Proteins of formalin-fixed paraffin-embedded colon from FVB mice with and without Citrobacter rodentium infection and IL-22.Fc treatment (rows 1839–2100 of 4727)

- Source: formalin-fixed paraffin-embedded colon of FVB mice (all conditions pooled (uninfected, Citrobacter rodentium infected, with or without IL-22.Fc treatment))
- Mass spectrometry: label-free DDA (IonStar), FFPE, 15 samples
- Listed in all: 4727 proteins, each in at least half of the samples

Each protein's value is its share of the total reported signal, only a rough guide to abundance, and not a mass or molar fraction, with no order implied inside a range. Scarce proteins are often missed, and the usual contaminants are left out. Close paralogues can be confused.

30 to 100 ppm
gene_name,name
Acy1,Aminoacylase-1
Aldoc,Fructose-bisphosphate aldolase C
Atp12a,Potassium-transporting ATPase alpha chain 2
Atp6v0d1,V-type proton ATPase subunit d 1
Atp6v1f,V-type proton ATPase subunit F
Atp7a,Copper-transporting ATPase 1
B3galt5,"Beta-1,3-galactosyltransferase 5"
Bcl2l14,Apoptosis facilitator Bcl-2-like protein 14
Birc6,Dual E2 ubiquitin-conjugating enzyme/E3 ubiquitin-protein ligase BIRC6
Carm1,Histone-arginine methyltransferase CARM1
Ccdc93,Coiled-coil domain-containing protein 93
Cd74,H-2 class II histocompatibility antigen gamma chain
Coa3,"Cytochrome c oxidase assembly factor 3 homolog, mitochondrial"
Cog1,Conserved oligomeric Golgi complex subunit 1
Colgalt1,Procollagen galactosyltransferase 1
Commd3,COMM domain-containing protein 3
Cryz,Quinone oxidoreductase
Cryzl1,Quinone oxidoreductase-like protein 1
Dcxr,L-xylulose reductase
Ddrgk1,DDRGK domain-containing protein 1
Dnajc9,DnaJ homolog subfamily C member 9
Dpp9,Dipeptidyl peptidase 9
Ech1,"Delta(3,5)-Delta(2,4)-dienoyl-CoA isomerase, mitochondrial"
Echdc1,Ethylmalonyl-CoA decarboxylase
Eif5,Eukaryotic translation initiation factor 5
Eln,Elastin
Eloc,Elongin-C
Eps8l2,Epidermal growth factor receptor kinase substrate 8-like protein 2
Eps8l3,Epidermal growth factor receptor kinase substrate 8-like protein 3
Esyt2,Extended synaptotagmin-2
Exoc7,Exocyst complex component 7
Gbp1,Guanylate-binding protein 1
Gemin5,Gem-associated protein 5
Gmfg,Glia maturation factor gamma
Gna13,Guanine nucleotide-binding protein subunit alpha-13
Gpaa1,GPI-anchor transamidase component GPAA1
Gsta3,Glutathione S-transferase A3
Gstk1,Glutathione S-transferase kappa 1
Gtpbp1,GTP-binding protein 1
H2ac21,Histone H2A type 2-B
Hal,Histidine ammonia-lyase
Hdac1,Histone deacetylase 1
Hexa,Beta-hexosaminidase subunit alpha
Hspbp1,Hsp70-binding protein 1
Itgam,Integrin alpha-M
Khdrbs3,"KH domain-containing, RNA-binding, signal transduction-associated protein 3"
Klc2,Kinesin light chain 2
Kpna2,Importin subunit alpha-1
Lancl1,Glutathione S-transferase LANCL1
Lsm4,U6 snRNA-associated Sm-like protein LSm4
Map7,Ensconsin
Mecp2,Methyl-CpG-binding protein 2
Mgst3,"Glutathione S-transferase 3, mitochondrial"
Mrc1,Macrophage mannose receptor 1
Mrpl37,Large ribosomal subunit protein mL37
Mrps28,Small ribosomal subunit protein bS1m
Msh6,DNA mismatch repair protein Msh6
Myg1,MYG1 exonuclease
Naa10,N-alpha-acetyltransferase 10
Naxe,NAD(P)H-hydrate epimerase
Ncam1,Neural cell adhesion molecule 1
Ndrg3,Protein NDRG3
Nptn,Neuroplastin
Nup133,Nuclear pore complex protein Nup133
Nup160,Nuclear pore complex protein Nup160
Ostf1,Osteoclast-stimulating factor 1
Oxct1,"Succinyl-CoA:3-ketoacid coenzyme A transferase 1, mitochondrial"
Parp1,Poly [ADP-ribose] polymerase 1
Pdcd4,Programmed cell death protein 4
Pds5b,Sister chromatid cohesion protein PDS5 homolog B
Pdzd11,PDZ domain-containing protein 11
Pgrmc1,Membrane-associated progesterone receptor component 1
Pin4,Peptidyl-prolyl cis-trans isomerase NIMA-interacting 4
Pklr,Pyruvate kinase PKLR
Plrg1,Pleiotropic regulator 1
Ppp5c,Serine/threonine-protein phosphatase 5
Prkca,Protein kinase C alpha type
Prmt8,Protein arginine N-methyltransferase 8
Prpf3,U4/U6 small nuclear ribonucleoprotein Prp3
Psmg1,Proteasome assembly chaperone 1
Ptp4a1,Protein tyrosine phosphatase type IVA 1
Ptpn1,Tyrosine-protein phosphatase non-receptor type 1
Rpf1,Ribosome production factor 1
Rpl11,Large ribosomal subunit protein uL5
Rps6,Small ribosomal subunit protein eS6
Rptn,Repetin
Slc12a6,Solute carrier family 12 member 6
Slc3a2,Amino acid transporter heavy chain SLC3A2
Smpd3,Sphingomyelin phosphodiesterase 3
Snx3,Sorting nexin-3
Srl,Sarcalumenin
Srp14,Signal recognition particle 14 kDa protein
Srsf3,Serine/arginine-rich splicing factor 3
Sting1,Stimulator of interferon genes protein
Sun2,SUN domain-containing protein 2
Tm9sf1,Transmembrane 9 superfamily member 1
Tnks1bp1,182 kDa tankyrase-1-binding protein
Tnnt3,"Troponin T, fast skeletal muscle"
Tns3,Tensin-3
Trappc11,Trafficking protein particle complex subunit 11
Tsr1,Pre-rRNA-processing protein TSR1 homolog
Ubtf,Nucleolar transcription factor 1
Usp4,Ubiquitin carboxyl-terminal hydrolase 4
Vdac3,Non-selective voltage-gated ion channel VDAC3
Vps36,Vacuolar protein-sorting-associated protein 36

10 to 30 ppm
gene_name,protein
Acaa1a,"3-ketoacyl-CoA thiolase A, peroxisomal"
Acsl1,Long-chain-fatty-acid--CoA ligase 1
Ada,Adenosine deaminase
Adipoq,Adiponectin
Adprs,ADP-ribosylhydrolase ARH3
Agps,"Alkyldihydroxyacetonephosphate synthase, peroxisomal"
Ap1m1,AP-1 complex subunit mu-1
Appl1,DCC-interacting protein 13-alpha
Arfip2,Arfaptin-2
Arid1a,AT-rich interactive domain-containing protein 1A
Atg7,Ubiquitin-like modifier-activating enzyme ATG7
Atl2,Atlastin-2
Bag1,BAG family molecular chaperone regulator 1
Capza1,F-actin-capping protein subunit alpha-1
Casp6,Caspase-6
Cav1,Caveolin-1
Cbx3,Chromobox protein homolog 3
Cdc5l,Cell division cycle 5-like protein
Cdk11b,Cyclin-dependent kinase 11B
Cherp,Calcium homeostasis endoplasmic reticulum protein
Chgb,Secretogranin-1
Clta,Clathrin light chain A
Cnp,"2',3'-cyclic-nucleotide 3'-phosphodiesterase"
Coro2a,Coronin-2A
Cox15,Heme A synthase COX15
Crat,Carnitine O-acetyltransferase
Csk,Tyrosine-protein kinase CSK
Cul3,Cullin-3
Dap3,Small ribosomal subunit protein mS29
Ddx4,ATP-dependent RNA helicase DDX4
Ddx42,ATP-dependent RNA helicase DDX42
Dhrs1,Dehydrogenase/reductase SDR family member 1
Diaph1,Protein diaphanous homolog 1
Dnajc2,DnaJ homolog subfamily C member 2
Dock1,Dedicator of cytokinesis protein 1
Dtymk,Thymidylate kinase
Dysf,Dysferlin
Edc4,Enhancer of mRNA-decapping protein 4
Eif4g3,Eukaryotic translation initiation factor 4 gamma 3
Erbin,Erbin
Ermp1,Endoplasmic reticulum metallopeptidase 1
F2,Prothrombin
Farp1,"FERM, ARHGEF and pleckstrin domain-containing protein 1"
Fbln2,Fibulin-2
Fermt1,Fermitin family homolog 1
Fntb,Protein farnesyltransferase subunit beta
Fxr2,RNA-binding protein FXR2
Gatad2a,Transcriptional repressor p66 alpha
Gbp3,Guanylate-binding protein 3
Gfm1,"Elongation factor G, mitochondrial"
Glrx3,Glutaredoxin-3
Gls,"Glutaminase kidney isoform, mitochondrial"
Golga4,Golgin subfamily A member 4
Golga5,Golgin subfamily A member 5
Gorasp2,Golgi reassembly-stacking protein 2
Gpx3,Glutathione peroxidase 3
Gpx4,Phospholipid hydroperoxide glutathione peroxidase GPX4
H6pd,GDH/6PGL endoplasmic bifunctional protein
Hadh,"Hydroxyacyl-coenzyme A dehydrogenase, mitochondrial"
Hcls1,Hematopoietic lineage cell-specific protein
Hsd17b8,(3R)-3-hydroxyacyl-CoA dehydrogenase
Ipo9,Importin-9
Itch,E3 ubiquitin-protein ligase Itchy
Kif5a,Kinesin heavy chain isoform 5A
Lamb3,Laminin subunit beta-3
Lin7b,Protein lin-7 homolog B
Lrrfip2,Leucine-rich repeat flightless-interacting protein 2
Magt1,Dolichyl-diphosphooligosaccharide--protein glycosyltransferase subunit MAGT1
Maob,Amine oxidase [flavin-containing] B
Map2k4,Dual specificity mitogen-activated protein kinase kinase 4
Mapk9,Mitogen-activated protein kinase 9
Mccc1,"Methylcrotonoyl-CoA carboxylase subunit alpha, mitochondrial"
Mfn1,Mitofusin-1
Mia3,Transport and Golgi organization protein 1 homolog
Mix23,Protein MIX23
Mms19,MMS19 nucleotide excision repair protein homolog
Mpo,Myeloperoxidase
Mrpl13,Large ribosomal subunit protein uL13m
Mrpl39,Large ribosomal subunit protein mL39
Mrpl9,Large ribosomal subunit protein bL9m
Mrps7,Small ribosomal subunit protein uS7m
Msh2,DNA mismatch repair protein Msh2
Mtfr1l,Mitochondrial fission regulator 1-like
Mydgf,Myeloid-derived growth factor
Myo1e,Unconventional myosin-Ie
Nap1l1,Nucleosome assembly protein 1-like 1
Nars2,Asparaginyl-tRNA synthetase
Ndufb3,NADH dehydrogenase [ubiquinone] 1 beta subcomplex subunit 3
Neu1,Sialidase-1
Nlrx1,NLR family member X1
Nos2,"Nitric oxide synthase, inducible"
Nploc4,Nuclear protein localization protein 4 homolog
Npm3,Nucleoplasmin-3
Nt5e,5'-nucleotidase
Nup107,Nuclear pore complex protein Nup107
Ogt,UDP-N-acetylglucosamine--peptide N-acetylglucosaminyltransferase 110 kDa subunit
Pcbd1,Pterin-4-alpha-carbinolamine dehydratase
Pex14,Peroxisomal membrane protein PEX14
Pgrmc2,Membrane-associated progesterone receptor component 2
Pi4ka,Phosphatidylinositol 4-kinase alpha
Pigs,GPI-anchor transamidase component PIGS
Plek,Pleckstrin
Pnkp,Bifunctional polynucleotide phosphatase/kinase
Pold1,DNA polymerase delta catalytic subunit
Polr2a,DNA-directed RNA polymerase II subunit RPB1
Ppm1b,Protein phosphatase 1B
Ppm1g,Protein phosphatase 1G
Ppp3cb,Serine/threonine-protein phosphatase 2B catalytic subunit beta isoform
Ppp4r2,Serine/threonine-protein phosphatase 4 regulatory subunit 2
Pspc1,Paraspeckle component 1
Ptgfrn,Prostaglandin F2 receptor negative regulator
Ptgr1,Prostaglandin reductase 1
Rab25,Ras-related protein Rab-25
Rad23b,UV excision repair protein RAD23 homolog B
Raver1,Ribonucleoprotein PTB-binding 1
Rbm22,Pre-mRNA-splicing factor RBM22
Reg3b,Regenerating islet-derived protein 3-beta
Rer1,Protein RER1
Rfc5,Replication factor C subunit 5
Rps21,Small ribosomal subunit protein eS21
Rrp9,U3 small nucleolar RNA-interacting protein 2
Sec23ip,SEC23-interacting protein
Septin5,Septin-5
Slc35b2,Adenosine 3'-phospho 5'-phosphosulfate transporter 1
Smad4,Mothers against decapentaplegic homolog 4
Snrnp70,U1 small nuclear ribonucleoprotein 70 kDa
Son,Protein SON
Sqle,Squalene monooxygenase
Srprb,Signal recognition particle receptor subunit beta
Srrm1,Serine/arginine repetitive matrix protein 1
Ssu72,RNA polymerase II subunit A C-terminal domain phosphatase SSU72
St14,Suppressor of tumorigenicity 14 protein homolog
Stat2,Signal transducer and activator of transcription 2
Steap3,Metalloreductase STEAP3
Stk24,Serine/threonine-protein kinase 24
Strn,Striatin
Tep1,Telomerase protein component 1
Thbs1,Thrombospondin-1
Thbs4,Thrombospondin-4
Timm50,Mitochondrial import inner membrane translocase subunit TIM50
Timm9,Mitochondrial import inner membrane translocase subunit Tim9
Tomm34,Mitochondrial import receptor subunit TOM34
Tor1aip1,Torsin-1A-interacting protein 1
Trmt1,tRNA (guanine(26)-N(2))-dimethyltransferase
Tsnax,Translin-associated protein X
Twf2,Twinfilin-2
U2surp,U2 snRNP-associated SURP motif-containing protein
Ube2z,Ubiquitin-conjugating enzyme E2 Z
Uchl5,Ubiquitin carboxyl-terminal hydrolase isozyme L5
Ufc1,Ubiquitin-fold modifier-conjugating enzyme 1
Usp39,Ubiquitin carboxyl-terminal hydrolase 39
Vcan,Versican core protein
Vps13c,Intermembrane lipid transfer protein VPS13C
Wasf2,Actin-binding protein WASF2
Wdr3,WD repeat-containing protein 3
Xpo7,Exportin-7
Zdhhc13,Palmitoyltransferase ZDHHC13